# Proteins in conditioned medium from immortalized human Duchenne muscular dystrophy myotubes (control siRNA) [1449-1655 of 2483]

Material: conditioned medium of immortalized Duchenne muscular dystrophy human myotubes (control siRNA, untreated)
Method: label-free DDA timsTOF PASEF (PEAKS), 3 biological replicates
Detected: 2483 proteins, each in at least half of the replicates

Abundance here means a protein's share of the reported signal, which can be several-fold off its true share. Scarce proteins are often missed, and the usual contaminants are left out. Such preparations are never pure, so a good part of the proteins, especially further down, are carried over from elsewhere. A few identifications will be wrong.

SNRPE, Small nuclear ribonucleoprotein E; 21 ppm, known location: cytoplasm and cytosol
APPL2, DCC-interacting protein 13-beta; 21 ppm, known location: early endosome membrane and nucleus
RPS25, Small ribosomal subunit protein eS25; 21 ppm, known location: cytoplasm
JPT2, Jupiter microtubule associated homolog 2; 21 ppm, known location: cytoplasm and nucleus
RPL31, Large ribosomal subunit protein eL31; 21 ppm, known location: cytoplasm
BRK1, Protein BRICK1; 21 ppm, known location: cytoplasm and cytoskeleton
MYG1, MYG1 exonuclease; 21 ppm, known location: nucleus and nucleoplasm
GATD3, Glutamine amidotransferase-like class 1 domain-containing protein 3, mitochondrial; 21 ppm, known location: mitochondrion
DAZAP1, DAZ-associated protein 1; 21 ppm, known location: cytoplasm and nucleus
ACY1, Aminoacylase-1; 21 ppm, known location: cytoplasm
QDPR, Dihydropteridine reductase; 21 ppm
EIF5, Eukaryotic translation initiation factor 5; 21 ppm, known location: cytoplasm
MYLK, Myosin light chain kinase, smooth muscle; 21 ppm, known location: cytoplasm and cell projection
DYNLL1, Dynein light chain 1, cytoplasmic; 20 ppm, known location: cytoplasm and cytoskeleton
PURB, Transcriptional regulator protein Pur-beta; 20 ppm, known location: nucleus
GNAS, Guanine nucleotide-binding protein G(s) subunit alpha isoforms short; 20 ppm, known location: cell membrane
LTBP1, Latent-transforming growth factor beta-binding protein 1; 20 ppm, known location: secreted and extracellular space
HNRNPH2, Heterogeneous nuclear ribonucleoprotein H2; 20 ppm, known location: nucleus and nucleoplasm
GSTT2B, Glutathione S-transferase theta-2B; 20 ppm, known location: cytoplasm and cytosol
ECI1, Enoyl-CoA delta isomerase 1, mitochondrial; 20 ppm, known location: mitochondrion
CNPY3, Protein canopy homolog 3; 20 ppm, known location: endoplasmic reticulum
CLSTN3, Calsyntenin-3; 20 ppm, known location: postsynaptic cell membrane and endoplasmic reticulum
RPL24, Large ribosomal subunit protein eL24; 20 ppm, known location: cytoplasm
C1RL, Complement C1r subcomponent-like protein; 20 ppm, known location: secreted
DDX21, Nucleolar RNA helicase 2; 20 ppm, known location: nucleus and nucleolus
NIT1, Deaminated glutathione amidase; 20 ppm, known location: mitochondrion and cytoplasm
IFI30, Gamma-interferon-inducible lysosomal thiol reductase; 20 ppm, known location: secreted and lysosome
COPS8, COP9 signalosome complex subunit 8; 20 ppm, known location: cytoplasm and nucleus
SIAE, Sialate O-acetylesterase; 20 ppm, known location: lysosome and cytoplasm
RBMXL1, RNA binding motif protein, X-linked-like-1; 20 ppm, known location: nucleus
PITHD1, PITH domain-containing protein 1; 20 ppm, known location: cytoplasm
DYNC1LI1, Cytoplasmic dynein 1 light intermediate chain 1; 20 ppm, known location: cytoplasm and chromosome
ACTN3, Alpha-actinin-3; 20 ppm
SGSH, N-sulphoglucosamine sulphohydrolase; 20 ppm, known location: lysosome
HMGN1, Non-histone chromosomal protein HMG-14; 19 ppm, known location: nucleus and cytoplasm
PCBD1, Pterin-4-alpha-carbinolamine dehydratase; 19 ppm, known location: cytoplasm and nucleus
CYB5A, Cytochrome b5; 19 ppm, known location: endoplasmic reticulum and microsome membrane
INPP1, Inositol polyphosphate 1-phosphatase; 19 ppm
UBE2M, NEDD8-conjugating enzyme Ubc12; 19 ppm
RPL22, Large ribosomal subunit protein eL22; 19 ppm, known location: cytoplasm
RPS17, Small ribosomal subunit protein eS17; 19 ppm, known location: cytoplasm and nucleus
SF3B4, Splicing factor 3B subunit 4; 19 ppm, known location: nucleus
UBLCP1, Ubiquitin-like domain-containing CTD phosphatase 1; 19 ppm, known location: nucleus
CTBS, Di-N-acetylchitobiase; 19 ppm, known location: lysosome
UBQLN2, Ubiquilin-2; 19 ppm, known location: cytoplasm and nucleus
TNFAIP6, Tumor necrosis factor-inducible gene 6 protein; 19 ppm, known location: secreted
ARMT1, Damage-control phosphatase ARMT1; 19 ppm
SHD, SH2 domain-containing adapter protein D; 19 ppm
UCHL5, Ubiquitin carboxyl-terminal hydrolase isozyme L5; 19 ppm, known location: cytoplasm and nucleus
KYAT3, Kynurenine--oxoglutarate transaminase 3; 19 ppm
PPP1R12A, Protein phosphatase 1 regulatory subunit 12A; 19 ppm, known location: cytoplasm and cytoskeleton
CFB, Complement factor B; 19 ppm, known location: secreted and cell surface
MAP1LC3B2, Microtubule-associated protein 1 light chain 3 beta 2; 19 ppm, known location: cytoplasmic vesicle and autophagosome membrane
VEGFC, Vascular endothelial growth factor C; 19 ppm, known location: secreted
LIMS1, LIM and senescent cell antigen-like-containing domain protein 1; 19 ppm, known location: cell junction and focal adhesion
PTPRF, Receptor-type tyrosine-protein phosphatase F; 19 ppm, known location: membrane
TXN2, Thioredoxin, mitochondrial; 19 ppm, known location: mitochondrion
CCDC43, Coiled-coil domain-containing protein 43; 19 ppm
SMPX, Small muscular protein; 19 ppm
NAA11, N-alpha-acetyltransferase 11; 19 ppm, known location: cytoplasm and nucleus
SEC23IP, SEC23-interacting protein; 19 ppm, known location: cytoplasmic vesicle and copii-coated vesicle membrane
NUCKS1, Nuclear ubiquitous casein and cyclin-dependent kinase substrate 1; 19 ppm, known location: nucleus and chromosome
CYB5B, Cytochrome b5 type B; 18 ppm, known location: mitochondrion
SERPINB7, Serpin B7; 18 ppm, known location: cytoplasm
TBL1XR1, F-box-like/WD repeat-containing protein TBL1XR1; 18 ppm, known location: nucleus
RPL27A, Large ribosomal subunit protein uL15; 18 ppm, known location: cytoplasm
CTSF, Cathepsin F; 18 ppm, known location: lysosome
SCG2, Secretogranin-2; 18 ppm, known location: secreted
RBBP7, Histone-binding protein RBBP7; 18 ppm, known location: nucleus
ABCF2, ATP-binding cassette sub-family F member 2; 18 ppm
PNPO, Pyridoxine-5'-phosphate oxidase; 18 ppm
IPO7, Importin-7; 18 ppm, known location: cytoplasm and nucleus
LIPA, Lysosomal acid lipase/cholesteryl ester hydrolase; 18 ppm, known location: lysosome
NUDCD1, NudC domain-containing protein 1; 18 ppm, known location: cytoplasm and nucleus
CHMP4B, Charged multivesicular body protein 4b; 18 ppm, known location: cytoplasm and cytosol
UBQLN1, Ubiquilin-1; 18 ppm, known location: cytoplasm and nucleus
RBMXL2, RNA-binding motif protein, X-linked-like-2; 18 ppm, known location: nucleus
VPS37B, Vacuolar protein sorting-associated protein 37B; 18 ppm, known location: late endosome membrane
RPL23, Large ribosomal subunit protein uL14; 18 ppm, known location: cytoplasm
HAT1, Histone acetyltransferase type B catalytic subunit; 18 ppm, known location: nucleus and mitochondrion
ERAP2, Endoplasmic reticulum aminopeptidase 2; 18 ppm, known location: endoplasmic reticulum
PDLIM2, PDZ and LIM domain protein 2; 18 ppm, known location: cytoplasm and nucleus
TUBB8, Tubulin beta-8 chain; 17 ppm, known location: cytoplasm and cytoskeleton
UBE3A, Ubiquitin-protein ligase E3A; 17 ppm, known location: cytoplasm and nucleus
PSMB10, Proteasome subunit beta type-10; 17 ppm, known location: cytoplasm and nucleus
IGFBP2, Insulin-like growth factor-binding protein 2; 17 ppm, known location: secreted
CBFB, Core-binding factor subunit beta; 17 ppm, known location: nucleus
SAE1, SUMO-activating enzyme subunit 1; 17 ppm, known location: nucleus
TSG101, Tumor susceptibility gene 101 protein; 17 ppm, known location: cytoplasm and early endosome membrane
CANT1, Soluble calcium-activated nucleotidase 1; 17 ppm, known location: endoplasmic reticulum and Golgi
SET, Protein SET; 17 ppm, known location: cytoplasm and cytosol
FBN2, Fibrillin-2; 17 ppm, known location: secreted and extracellular space
PGM2L1, Glucose 1,6-bisphosphate synthase; 17 ppm, known location: cytoplasm and cytosol
NUDT9, ADP-ribose pyrophosphatase, mitochondrial; 17 ppm, known location: mitochondrion
COLGALT1, Procollagen galactosyltransferase 1; 17 ppm, known location: endoplasmic reticulum
EIF2A, Eukaryotic translation initiation factor 2A; 17 ppm
SLC38A10, Solute carrier family 38 member 10; 17 ppm, known location: membrane
LAMTOR3, Ragulator complex protein LAMTOR3; 17 ppm, known location: late endosome membrane
TIMM8B, Mitochondrial import inner membrane translocase subunit Tim8 B; 17 ppm, known location: mitochondrion
ARL6IP5, PRA1 family protein 3; 17 ppm, known location: endoplasmic reticulum and cell membrane
TCERG1, Transcription elongation regulator 1; 17 ppm, known location: nucleus
AK3, GTP:AMP phosphotransferase AK3, mitochondrial; 17 ppm, known location: mitochondrion
PPIE, Peptidyl-prolyl cis-trans isomerase E; 17 ppm, known location: nucleus
LSM1, U6 snRNA-associated Sm-like protein LSm1; 17 ppm, known location: cytoplasm and p-body
SNRNP70, U1 small nuclear ribonucleoprotein 70 kDa; 16 ppm, known location: nucleus and nucleoplasm
CRLF1, Cytokine receptor-like factor 1; 16 ppm, known location: secreted
VAMP5, Vesicle-associated membrane protein 5; 16 ppm, known location: cell membrane and endomembrane system
RNF181, E3 ubiquitin-protein ligase RNF181; 16 ppm
DYNLT3, Dynein light chain Tctex-type 3; 16 ppm, known location: nucleus and cytoplasm
UGDH, UDP-glucose 6-dehydrogenase; 16 ppm
SF3B5, Splicing factor 3B subunit 5; 16 ppm, known location: nucleus
RAI14, Ankycorbin; 16 ppm, known location: cytoplasm and cytoskeleton
CNOT3, CCR4-NOT transcription complex subunit 3; 16 ppm, known location: cytoplasm and nucleus
DPY30, Protein dpy-30 homolog; 16 ppm, known location: nucleus and Golgi
DMBT1, Scavenger receptor cysteine-rich domain-containing protein DMBT1; 16 ppm, known location: secreted
NCALD, Neurocalcin-delta; 16 ppm
RABGGTB, Geranylgeranyl transferase type-2 subunit beta; 16 ppm
SEC24D, Protein transport protein Sec24D; 16 ppm, known location: cytoplasmic vesicle and copii-coated vesicle membrane
UAP1, UDP-N-acetylhexosamine pyrophosphorylase; 16 ppm, known location: cytoplasm and cytosol
TIMM8A, Mitochondrial import inner membrane translocase subunit Tim8 A; 16 ppm, known location: mitochondrion
GASK1B, Golgi-associated kinase 1B; 16 ppm, known location: Golgi
RPL19, Large ribosomal subunit protein eL19; 16 ppm, known location: cytoplasm
ABCE1, ATP-binding cassette sub-family E member 1; 16 ppm, known location: cytoplasm and mitochondrion
BCLAF1, Bcl-2-associated transcription factor 1; 16 ppm, known location: cytoplasm and nucleus
ATP2B2, Plasma membrane calcium-transporting ATPase 2; 16 ppm, known location: cell membrane and synapse
NPLOC4, Nuclear protein localization protein 4 homolog; 16 ppm, known location: cytoplasm and cytosol
NAA25, N-alpha-acetyltransferase 25, NatB auxiliary subunit; 16 ppm, known location: cytoplasm
TAB1, TGF-beta-activated kinase 1 and MAP3K7-binding protein 1; 16 ppm, detected in 2 of 3, known location: cytoplasm and cytosol
DFFA, DNA fragmentation factor subunit alpha; 16 ppm, known location: cytoplasm
ASMTL, Probable bifunctional dTTP/UTP pyrophosphatase/methyltransferase protein; 16 ppm
TRIM55, Tripartite motif-containing protein 55; 16 ppm, known location: nucleus and cytoplasm
PCDHB5, Protocadherin beta-5; 16 ppm, known location: cell membrane
TUBAL3, Tubulin alpha chain-like 3; 16 ppm, known location: cytoplasm and cytoskeleton
LGMN, Legumain; 16 ppm, known location: lysosome
SCFD1, Sec1 family domain-containing protein 1; 16 ppm, known location: cytoplasm and endoplasmic reticulum
DLGAP4, Disks large-associated protein 4; 16 ppm, known location: membrane
DCPS, m7GpppX diphosphatase; 15 ppm, known location: cytoplasm and nucleus
HABP2, Factor VII-activating protease; 15 ppm, known location: secreted
HNMT, Histamine N-methyltransferase; 15 ppm, known location: cytoplasm
SNX6, Sorting nexin-6; 15 ppm, known location: early endosome and early endosome membrane
PPIC, Peptidyl-prolyl cis-trans isomerase C; 15 ppm, known location: cytoplasm
SUPT16H, FACT complex subunit SPT16; 15 ppm, known location: nucleus and chromosome
RABEP1, Rab GTPase-binding effector protein 1; 15 ppm, known location: cytoplasm and early endosome
CDC42, Cell division control protein 42 homolog; 15 ppm, known location: cell membrane and cytoplasm
STX12, Syntaxin-12; 15 ppm, known location: endosome membrane and Golgi
RPS14, Small ribosomal subunit protein uS11; 15 ppm, known location: cytoplasm and nucleus
FAM171A2, Protein FAM171A2; 15 ppm, known location: membrane
CPSF6, Cleavage and polyadenylation specificity factor subunit 6; 15 ppm, known location: nucleus and nucleoplasm
HEBP1, Heme-binding protein 1; 15 ppm, known location: cytoplasm
IL34, Interleukin-34; 15 ppm, known location: secreted
RPL29, Large ribosomal subunit protein eL29; 15 ppm, known location: cytoplasm
ANKS1A, Ankyrin repeat and SAM domain-containing protein 1A; 15 ppm, known location: cytoplasm and cell projection
SUMO2, Small ubiquitin-related modifier 2; 15 ppm, known location: nucleus and pml body
DIABLO, Diablo IAP-binding mitochondrial protein; 15 ppm, known location: mitochondrion and cytoplasm
FAHD1, Oxaloacetate tautomerase FAHD1, mitochondrial; 15 ppm, known location: mitochondrion and cytoplasm
AKR7A2, Aflatoxin B1 aldehyde reductase member 2; 15 ppm, known location: mitochondrion and Golgi
STRN3, Striatin-3; 15 ppm, known location: cytoplasm and membrane
STUB1, E3 ubiquitin-protein ligase CHIP; 15 ppm, known location: cytoplasm and nucleus
ARPP19, cAMP-regulated phosphoprotein 19; 15 ppm, known location: cytoplasm
TRIP6, Thyroid receptor-interacting protein 6; 15 ppm, known location: cytoplasm and cytoskeleton
SDF2, Stromal cell-derived factor 2; 15 ppm, known location: secreted
CD151, CD151 antigen; 15 ppm, known location: cell membrane
FZD2, Frizzled-2; 15 ppm, known location: membrane and cell membrane
DDX39A, ATP-dependent RNA helicase DDX39A; 14 ppm, known location: nucleus and cytoplasm
SNRPF, Small nuclear ribonucleoprotein F; 14 ppm, known location: cytoplasm and cytosol
AIDA, Axin interactor, dorsalization-associated protein; 14 ppm
GON7, EKC/KEOPS complex subunit GON7; 14 ppm, known location: nucleus
DSP, Desmoplakin; 14 ppm, known location: cell junction and desmosome
WWTR1, WW domain-containing transcription regulator protein 1; 14 ppm, detected in 2 of 3, known location: nucleus and cytoplasm
SULF1, Extracellular sulfatase Sulf-1; 14 ppm, detected in 2 of 3, known location: endoplasmic reticulum and Golgi
PTPN1, Tyrosine-protein phosphatase non-receptor type 1; 14 ppm, known location: endoplasmic reticulum
ARFIP1, Arfaptin-1; 14 ppm, known location: Golgi
CACNA2D1, Voltage-dependent calcium channel subunit alpha-2/delta-1; 14 ppm, known location: membrane and cell membrane
EXT1, Exostosin-1; 14 ppm, known location: Golgi and endoplasmic reticulum
PUDP, Pseudouridine-5'-phosphatase; 14 ppm
JSRP1, Junctional sarcoplasmic reticulum protein 1; 14 ppm, known location: sarcoplasmic reticulum membrane and endoplasmic reticulum
CBX5, Chromobox protein homolog 5; 14 ppm, known location: nucleus and chromosome
VPS26B, Vacuolar protein sorting-associated protein 26B; 14 ppm, known location: cytoplasm and membrane
SLK, STE20-like serine/threonine-protein kinase; 14 ppm, known location: cytoplasm
PML, Protein PML; 14 ppm, known location: nucleus and nucleoplasm
RPL14, Large ribosomal subunit protein eL14; 14 ppm, known location: cytoplasm
CS, Citrate synthase, mitochondrial; 14 ppm, known location: mitochondrion
EIF2B2, Translation initiation factor eIF2B subunit beta; 14 ppm, known location: cytoplasm and cytosol
RPL15, Large ribosomal subunit protein eL15; 14 ppm, known location: cytoplasm
LOX, Protein-lysine 6-oxidase; 14 ppm, known location: secreted and extracellular space
SGTB, Small glutamine-rich tetratricopeptide repeat-containing protein beta; 14 ppm
TAF15, TATA-binding protein-associated factor 2N; 14 ppm, known location: nucleus and cytoplasm
ARSB, Arylsulfatase B; 14 ppm, known location: lysosome and cell surface
PCDHB10, Protocadherin beta-10; 14 ppm, known location: cell membrane
TXNL4A, Thioredoxin-like protein 4A; 14 ppm, known location: nucleus
RPS23, Small ribosomal subunit protein uS12; 14 ppm, known location: cytoplasm and cytosol
PBXIP1, Pre-B-cell leukemia transcription factor-interacting protein 1; 13 ppm, known location: cytoplasm and cytoskeleton
PPP2CA, Serine/threonine-protein phosphatase 2A catalytic subunit alpha isoform; 13 ppm, known location: cytoplasm and nucleus
SLC44A2, Choline transporter-like protein 2; 13 ppm, known location: cell membrane and mitochondrion
RPL8, Large ribosomal subunit protein uL2; 13 ppm, known location: cytoplasm
ARHGEF2, Rho guanine nucleotide exchange factor 2; 13 ppm, known location: cytoplasm and cytoskeleton
XIRP2, Xin actin-binding repeat-containing protein 2; 13 ppm, known location: cell junction
GOLIM4, Golgi integral membrane protein 4; 13 ppm, known location: Golgi and endosome membrane
ITPA, Inosine triphosphate pyrophosphatase; 13 ppm, known location: cytoplasm
RPRD1B, Regulation of nuclear pre-mRNA domain-containing protein 1B; 13 ppm, known location: nucleus
GALNT10, Polypeptide N-acetylgalactosaminyltransferase 10; 13 ppm, known location: Golgi
HIBADH, 3-hydroxyisobutyrate dehydrogenase, mitochondrial; 13 ppm, known location: mitochondrion
YME1L1, ATP-dependent zinc metalloprotease YME1L1; 13 ppm, known location: mitochondrion
ASNS, Asparagine synthetase [glutamine-hydrolyzing]; 13 ppm
DPP9, Dipeptidyl peptidase 9; 13 ppm, known location: cytoplasm and cytosol
TCEAL3, Transcription elongation factor A protein-like 3; 13 ppm, known location: nucleus
IL1RAP, Interleukin-1 receptor accessory protein; 13 ppm, known location: cell membrane and secreted